Mus musculus Rcc2, Protein RCC2 [Q8BK67] (entries 1 to 231 of 463)

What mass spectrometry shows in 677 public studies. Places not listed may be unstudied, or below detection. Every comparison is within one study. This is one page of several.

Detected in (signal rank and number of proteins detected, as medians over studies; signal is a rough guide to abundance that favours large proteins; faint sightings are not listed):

NSC-34 cells | no. 28 of 6300 (1 study)
bone marrow pro/pre-B cells | no. 55 of 4200 (1 study)
preMegE bone marrow progenitors | no. 79 of 4200 (1 study)
inhibitory forebrain neurons | no. 78 of 3800 (1 study)
marginal zone B cells | no. 90 of 4900 (1 study)
splenic marginal zone B cells | no. 91 of 4900 (1 study)
spleen B cells | no. 100 of 5900 (2 studies, 90 to 120)
retinal progenitor cells | no. 94 of 4700 (1 study)
blood progenitor cells | no. 130 of 8300 (1 study)
Hoxb8-FL cells | no. 76 of 2600 (1 study)
preCFU-E bone marrow progenitors | no. 110 of 4400 (1 study)
MH22a cells | no. 130 of 6300 (1 study)
spleen T cells | no. 100 of 3300 (1 study)
activated B cells | no. 170 of 7800 (2 studies, 120 to 210)
pre-B cells | no. 100 of 3000 (2 studies, 90 to 120)
spermatocytes | no. 170 of 7000 (1 study)
spermatogonia | no. 160 of 5900 (2 studies, 140 to 190)
gastruloids | no. 150 of 5000 (1 study)
lymph node T cells | no. 180 of 7000 (1 study)
lineage-negative bone marrow cells | no. 140 of 4000 (1 study)
E0771 cells | no. 170 of 6000 (1 study)
pluripotent stem cells | no. 190 of 7000 (1 study)
neocortex | no. 170 of 5100 (1 study)
B16-F10 cells | no. 200 of 7400 (1 study)
LSK hematopoietic stem and progenitor cells | no. 94 of 1500 (1 study)
thymus | no. 220 of 7800 (3 studies, 130 to 720)
AML cells | no. 190 of 5600 (1 study)
somites | no. 230 of 7500 (1 study)
leukemia stem cells | no. 210 of 6100 (2 studies, 200 to 210)
N9 microglia | no. 210 of 6300 (1 study)
posterior presomitic mesoderm | no. 230 of 7400 (1 study)
head | no. 200 of 5800 (1 study)
anterior presomitic mesoderm | no. 240 of 7500 (1 study)
lung tumor | no. 200 of 5000 (2 studies, 140 to 250)
naive CD8+ T cells | no. 200 of 4700 (2 studies, 93 to 310)
T cells | no. 210 of 5100 (4 studies, 160 to 300)
naive CD4+ T cells | no. 180 of 3500 (4 studies, 120 to 250)
embryonic stem cells | no. 210 of 4900 (26 studies, middle half 180 to 340)
RAW264.7 cells | no. 220 of 4900 (5 studies, 140 to 840)
CGR8 cells | no. 240 of 6000 (1 study)
MEF cells | no. 230 of 5100 (1 study)
spinal cord stem cell cultures | no. 220 of 4900 (1 study)
bone marrow inflammatory monocytes | no. 260 of 6700 (1 study)
bone marrow monocytes | no. 210 of 4100 (1 study)
hematopoietic stem cells | no. 130 of 1500 (3 studies, 100 to 460)
BMA3.1A7 cells | no. 250 of 5500 (1 study)
CD8+ T cells | no. 270 of 6500 (15 studies, middle half 220 to 420)
CD4+ T cells | no. 260 of 6100 (9 studies, middle half 160 to 310)
iKras PDAC cells | no. 240 of 5100 (1 study)
Ba/F3 cells | no. 240 of 4900 (3 studies, 160 to 240)
IMG microglial cells | no. 320 of 7700 (2 studies, 270 to 360)
embryo head | no. 310 of 7400 (1 study)
Neuro-2a cells | no. 270 of 5200 (4 studies, 74 to 350)
hematopoietic progenitor cells | no. 300 of 6600 (1 study)
activated splenocytes | no. 270 of 5000 (1 study)
fetal liver HSPCs | no. 240 of 3800 (1 study)
splenic CD4+ T cells | no. 160 of 1700 (1 study)
B16 cells | no. 290 of 5600 (1 study)
neural progenitor cells | no. 190 of 2400 (3 studies, 88 to 330)
cytotoxic T cells | no. 330 of 6600 (5 studies, 290 to 390)
mIMCD-3 cells | no. 290 of 5100 (2 studies, 240 to 340)
dendritic cells | no. 98 of 560 (1 study)
muscle satellite cells | no. 220 of 2700 (1 study)
T-cell blasts | no. 270 of 4100 (1 study)
B cells | no. 330 of 6000 (3 studies, 97 to 500)
embryonic cerebral cortex | no. 350 of 6200 (2 studies, 170 to 520)
cortical thymic epithelial cells | no. 240 of 2900 (1 study)
neural stem cells | no. 280 of 3600 (4 studies, 88 to 950)
blood basophils | no. 280 of 3700 (1 study)
microglia | no. 350 of 5600 (10 studies, middle half 250 to 770)
spleen | no. 370 of 6100 (13 studies, middle half 320 to 530)
RAW264.7 cells (Mus musculus with Streptococcus suis) | no. 250 of 2800 (1 study)
induced regulatory T cells | no. 300 of 3800 (1 study)
forearm bone | no. 400 of 6400 (1 study)
mammary tumor cells | no. 270 of 2800 (2 studies, 190 to 340)
dorsal root ganglion macrophages | no. 220 of 1900 (1 study)
lung adenocarcinoma cells | no. 390 of 5500 (1 study)
neuroblastoma tumor | no. 480 of 8200 (2 studies, 220 to 740)
kidney medullary cells | no. 360 of 4200 (1 study)
pelvis | no. 430 of 6100 (1 study)
J774A.1 cells | no. 310 of 3200 (2 studies, 180 to 450)
MutuDC cells | no. 450 of 6400 (1 study)
BV-2 cells | no. 430 of 6000 (5 studies, 320 to 790)
CT26 cells | no. 260 of 2100 (1 study)
C2C12 cells | no. 440 of 6100 (2 studies, 360 to 520)
calvaria | no. 390 of 4600 (1 study)
small cell lung cancer cells | no. 440 of 5700 (1 study)
spinal cord macrophages | no. 530 of 8400 (1 study)
immortalized macrophages | no. 350 of 3400 (2 studies, 340 to 360)
cancer-associated fibroblasts | no. 450 of 5500 (1 study)
muscle stem cells | no. 460 of 5900 (2 studies, 390 to 530)
activated CD4+ T cells | no. 420 of 4600 (2 studies, 280 to 550)
natural killer cells | no. 410 of 4600 (2 studies, 350 to 480)
ovary | no. 510 of 6900 (2 studies, 480 to 540)
LLC cells | no. 460 of 5500 (1 study)
Hoxb8 progenitor cells | no. 430 of 4800 (1 study)
tail tendon | no. 300 of 2300 (1 study)
LM3 cells | no. 490 of 5800 (1 study)
mini-oocytes | no. 510 of 6000 (1 study)
cortical projection neurons | no. 250 of 1400 (1 study)
pancreatic epithelial cells | no. 490 of 5400 (1 study)
blastocyst | no. 450 of 4200 (5 studies, 190 to 520)
osteoclasts | no. 410 of 3400 (1 study)
forebrain excitatory neurons | no. 480 of 4700 (1 study)
cardiac outflow tract | no. 550 of 6200 (1 study)
Th17 cells | no. 480 of 4600 (2 studies, 430 to 540)
KPK cells | no. 430 of 3700 (1 study)
lung tumor-derived cells | no. 300 of 1800 (1 study)
ML-1 cells | no. 600 of 7000 (1 study)
NCU10K cells | no. 440 of 3600 (1 study)
bone marrow neutrophils | no. 460 of 4000 (3 studies, 350 to 510)
embryonic fibroblasts | no. 510 of 4800 (26 studies, middle half 400 to 770)
embryo | no. 540 of 5400 (2 studies, 220 to 870)
paw skin | no. 630 of 6900 (2 studies, 550 to 700)
activated T cells | no. 360 of 2300 (1 study)
MPC3 cells | no. 390 of 2500 (1 study)
AML12 cells | no. 490 of 4100 (3 studies, 330 to 740)
cortical neurons (Mus musculus with West Nile virus) | no. 540 of 4800 (1 study)
EpH4 cells | no. 330 of 1800 (1 study)
spinal cord neural stem cells | no. 580 of 5400 (1 study)
NIH-3T3 cells | no. 520 of 4300 (9 studies, middle half 460 to 570)
colon (Mus musculus with Citrobacter rodentium) | no. 550 of 4700 (1 study)
hepatocellular carcinoma tumor | no. 270 of 1100 (1 study)
lung neutrophils | no. 520 of 4000 (2 studies, 430 to 600)
immortalized bone marrow-derived macrophages | no. 540 of 4400 (5 studies, 230 to 680)
bone marrow | no. 420 of 2600 (5 studies, 350 to 480)
CLU177 cells | no. 530 of 4100 (1 study)
preosteoclasts | no. 620 of 5600 (1 study)
fibroblasts | no. 670 of 6400 (2 studies, 480 to 870)
femur | no. 520 of 3700 (2 studies, 440 to 590)
Paneth cells (Mus musculus with Salmonella enterica) | no. 600 of 4600 (1 study)
alveolar type 2 cells | no. 550 of 3700 (1 study)
cortical neurons | no. 670 of 5500 (7 studies, 110 to 2100)
Paneth cells | no. 610 of 4600 (1 study)
peritoneal exudate cells | no. 630 of 4700 (1 study)
Th2 cells | no. 780 of 7200 (2 studies, 150 to 1400)
liver endothelial cells | no. 600 of 4100 (1 study)
RIL-175 cells | no. 420 of 1900 (1 study)
bone marrow stromal cells | no. 280 of 800 (1 study)
primary myoblasts | no. 700 of 5000 (2 studies, 350 to 1100)
pancreatic cancer organoids | no. 710 of 5100 (1 study)
pancreatic cancer cells | no. 850 of 7100 (1 study)
8-cell embryo | no. 630 of 3900 (2 studies, 570 to 700)
late 1-cell embryo | no. 750 of 5200 (2 studies, 600 to 910)
intestinal organoids | no. 700 of 4600 (3 studies, 610 to 880)
glomerular endothelial cells | no. 660 of 4000 (1 study)
tenocytes | no. 830 of 6200 (1 study)
cortical cultures (Mus musculus with Human alphaherpesvirus 1) | no. 680 of 4100 (1 study)
Pfa1 cells | no. 690 of 4100 (1 study)
late 2-cell embryo | no. 780 of 5200 (2 studies, 670 to 900)
splenic red pulp macrophages | no. 870 of 6400 (1 study)
KP-1 cells | no. 690 of 3600 (1 study)
kidney glomerulus | no. 1100 of 8800 (1 study)
sublingual gland | no. 720 of 3900 (1 study)
peritoneal macrophages | no. 970 of 6800 (1 study)
dentate gyrus granule cell layer | no. 740 of 3700 (1 study)
J774A.1 cells (Mus musculus with Mycobacterium smegmatis) | no. 240 of 390 (1 study)
MII oocytes | no. 880 of 5200 (3 studies, 600 to 1400)
mast cells | no. 990 of 6600 (1 study)
morula | no. 600 of 2400 (4 studies, 420 to 790)
skin fibroblasts | no. 900 of 5400 (1 study)
Pfa1 embryonic fibroblasts | no. 540 of 1900 (1 study)
neural retina | no. 990 of 6200 (2 studies, 840 to 1100)
peritoneal mast cells | no. 870 of 4700 (1 study)
forebrain | no. 1100 of 7600 (1 study)
round spermatids | no. 1000 of 6100 (2 studies, 890 to 1100)
liver sinusoidal endothelial cells | no. 1000 of 6500 (1 study)
jejunum | no. 980 of 5400 (3 studies, 900 to 1100)
intestine | no. 1100 of 6000 (4 studies, 780 to 2100)
colon crypt stem cells | no. 550 of 1600 (1 study)
calvarial osteoblasts | no. 960 of 4800 (1 study)
pancreas | no. 1200 of 7000 (3 studies, 1000 to 1800)
cultured microglia | no. 1200 of 7000 (1 study)
testis | no. 1100 of 5500 (8 studies, middle half 750 to 1300)
small intestine | no. 1100 of 6000 (2 studies, 780 to 1500)
Y1 cells | no. 850 of 3400 (1 study)
γδT17 cells | no. 1100 of 6100 (1 study)
lung fibroblasts | no. 1200 of 7100 (1 study)
3T3-L1 adipocytes | no. 800 of 3000 (1 study)
ileum | no. 920 of 3800 (2 studies, 890 to 940)
reprogrammed hepatocytes | no. 920 of 3800 (1 study)
oocytes and preimplantation embryos | no. 770 of 2600 (1 study)
bone marrow-derived macrophages | no. 1100 of 5100 (11 studies, middle half 900 to 1300)
oocytes | no. 920 of 3600 (5 studies, 500 to 1600)
distal colon | no. 1200 of 6000 (1 study)
cortical GFP-negative cells | no. 970 of 3900 (2 studies, 630 to 1300)
hepatoma cells | no. 1400 of 8600 (1 study)
TtT/GF cells | no. 680 of 2000 (1 study)
4-cell embryo | no. 930 of 3600 (2 studies, 720 to 1100)
colon tuft cells | no. 450 of 830 (1 study)
nucleus pulposus | no. 1000 of 4300 (1 study)
mesangial cells | no. 920 of 3500 (1 study)
submandibular gland | no. 970 of 3900 (1 study)
C2C12 myoblasts | no. 650 of 1700 (1 study)
lens | no. 880 of 3100 (2 studies, 690 to 1100)
cortical cultures | no. 1000 of 4200 (1 study)
bone marrow-derived dendritic cells | no. 940 of 3200 (1 study)
GT1-7 cells | no. 1000 of 3700 (1 study)
colon absorptive progenitor cells | no. 680 of 1600 (1 study)
bEnd.3 cells | no. 1300 of 5300 (2 studies, 1200 to 1300)
nucleus accumbens | no. 1300 of 5400 (1 study)
back skin | no. 1000 of 3600 (1 study)
dorsal root ganglion | no. 1500 of 7900 (3 studies, 1500 to 1900)
blood myeloid cells | no. 1400 of 6000 (1 study)
large intestine | no. 1500 of 7300 (1 study)
trachea | no. 640 of 1300 (1 study)
colon epithelial cells | no. 1400 of 5800 (4 studies, 350 to 2300)
Hepa 1-6 cells | no. 1400 of 6100 (2 studies)
small intestine epithelium | no. 1200 of 4200 (2 studies, 840 to 1500)
macrophages | no. 1400 of 5500 (2 studies, 980 to 1700)
proximal colon | no. 1400 of 5900 (1 study)
podocytes | no. 1400 of 5500 (2 studies)
lung | no. 1400 of 5800 (17 studies, middle half 1000 to 1800)
type II pneumocytes | no. 770 of 1600 (1 study)
Hoxb8-derived macrophages | no. 1400 of 5100 (2 studies, 1000 to 1700)
MIN6 cells | no. 1500 of 5600 (2 studies, 790 to 2100)
stomach | no. 1700 of 7700 (3 studies, 820 to 2000)
forepaw | no. 1200 of 3500 (1 study)
colon epithelium (Mus musculus with Citrobacter rodentium) | no. 1600 of 6300 (1 study)
colon enterocytes | no. 780 of 1500 (1 study)
cecum | no. 1300 of 4200 (1 study)
glomeruli | no. 2000 of 9700 (1 study)
colon | no. 1200 of 3400 (11 studies, middle half 1000 to 1500)
thalamus | no. 2000 of 8800 (1 study)
retina | no. 1300 of 3800 (14 studies, middle half 1000 to 1600)
cardiac endothelial cells | no. 1000 of 2100 (1 study)
pancreatic islets | no. 1700 of 5900 (5 studies, 1200 to 2000)
Hoxb8-derived neutrophils | no. 1400 of 3900 (1 study)
brain endothelial cells | no. 1400 of 4300 (5 studies, 1200 to 2700)
subcutaneous white adipose tissue | no. 1700 of 6100 (3 studies, 1500 to 2600)
thoracic aorta | no. 2000 of 7900 (1 study)